FH, Fumarate hydratase, mitochondrial, Equus caballus

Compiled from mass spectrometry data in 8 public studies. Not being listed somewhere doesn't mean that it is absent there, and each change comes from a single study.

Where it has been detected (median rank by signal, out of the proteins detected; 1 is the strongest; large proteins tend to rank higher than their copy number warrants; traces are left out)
left ventricle | no. 38 of 3600 (2 studies, 34 to 42)
right ventricle | no. 45 of 4600 (1 study)
right atrium | no. 50 of 3900 (2 studies, 42 to 59)
left atrium | no. 62 of 3100 (3 studies, 43 to 93)
yolk sac fluid | no. 140 of 660 (1 study)
superficial digital flexor tendon | no. 910 of 4600 (1 study)
common digital extensor tendon | no. 890 of 3800 (1 study)
articular cartilage | no. 810 of 3000 (1 study)
myofibroblasts | no. 860 of 3200 (1 study)
endometrium | no. 700 of 2000 (1 study)
deep digital flexor tendon | no. 1000 of 3900 (1 study)